## Caecal lipids 45 minutes after acute restraint stress in conventional mice

Adult male conventional C57BL/6J mice were restrained in a tube for 15 minutes, returned to their home cage for 45 minutes, and then culled. They were compared with unstressed mice that had been transported to the cull room in the same way. Caecal contents were profiled by untargeted reversed-phase LC-MS/MS in positive ion mode, using the late-eluting lipid method.

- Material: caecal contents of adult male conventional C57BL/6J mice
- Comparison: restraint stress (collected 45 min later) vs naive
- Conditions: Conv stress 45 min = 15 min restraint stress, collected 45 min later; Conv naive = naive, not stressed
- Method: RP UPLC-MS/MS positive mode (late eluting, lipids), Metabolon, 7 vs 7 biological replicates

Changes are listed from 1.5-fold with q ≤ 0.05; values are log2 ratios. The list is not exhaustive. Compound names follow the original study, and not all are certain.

Of 131 compounds tested, 3 were higher and 20 lower in “Conv stress 45 min” than in “Conv naive”.

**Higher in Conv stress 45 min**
- CAR 18:1;OH; +1.3, 6/6 agree, q=0.04
- CAR 18:1; +0.9, 7/7 agree, q=0.04
- Cholesterol; +0.6, 7/7 agree, q=0.02

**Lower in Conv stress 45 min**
- DG 18:2_18:2 (tentative); -2.9, 4/4 agree, q=0.04
- DG 18:2_18:3 (tentative); -2.0, 6/6 agree, q=0.002
- PC 18:2/18:2; -1.7, 7/7 agree, q=0.002
- Linoleoylcholine (tentative); -1.6, 7/7 agree, q=0.02
- DG 18:3_18:3 (tentative); -1.6, 2/2 agree, q=0.03
- PE 18:2/18:2 (tentative); -1.6, 3/3 agree, q=0.02
- DG 18:1_18:2; -1.4, 7/7 agree, q=0.04
- Palmitoylcholine; -1.3, 7/7 agree, q=0.04
- PC 18:1/18:2 (tentative); -1.2, 7/7 agree, q=0.009
- LPC 18:1; -1.2, 7/7 agree, q=0.003
- Linolenoyl ethanolamide; -1.2, 7/7 agree, q=0.004
- LPC 18:2; -1.1, 7/7 agree, q=0.002
- DGDG 18:2/18:3 (tentative); -1.1, 7/7 agree, q=0.002
- LPE 18:2 (tentative); -1.1, 7/7 agree, q=0.002
- MGDG 18:2_18:2 (tentative); -1.0, 7/7 agree, q=0.002
- DGDG 18:2_18:2 (tentative); -1.0, 7/7 agree, q=0.002
- DGDG 16:0/18:3; -0.9, 4/4 agree, q=0.04
- MGDG 18:2/18:3 (tentative); -0.8, 7/7 agree, q=0.005
- alpha-Tocopherol acetate; -0.8, 7/7 agree, q=0.002
- DGDG 16:0/18:2 (tentative); -0.8, 7/7 agree, q=0.009

Most of the decreases are lipids carrying linoleoyl or linolenoyl chains, including diacylglycerols, PC 18:2/18:2, PE 18:2/18:2 and the plant galactolipids MGDG and DGDG, which fall 1.7- to 7.2-fold. Because these come largely from chow, the drop may reflect altered feeding or gut transit after stress rather than a change in metabolism. Oleoylcarnitine, its hydroxylated form and cholesterol rise.